CHLRE_09g396400v5, Bi-ubiquitin, Chlamydomonas reinhardtii

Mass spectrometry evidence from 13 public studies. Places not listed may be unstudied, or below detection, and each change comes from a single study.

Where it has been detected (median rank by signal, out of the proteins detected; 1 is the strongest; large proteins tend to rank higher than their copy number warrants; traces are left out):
- cultured cells  rank 240 of 2700 (10 studies, middle half 160 to 440)

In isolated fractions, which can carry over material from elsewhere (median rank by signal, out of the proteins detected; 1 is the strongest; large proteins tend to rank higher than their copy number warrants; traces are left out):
- culture medium  rank 120 of 450 (1 study)
- cultured cells, thylakoids  rank 320 of 2200 (1 study)
- cultured cells, membranes  rank 360 of 1800 (1 study)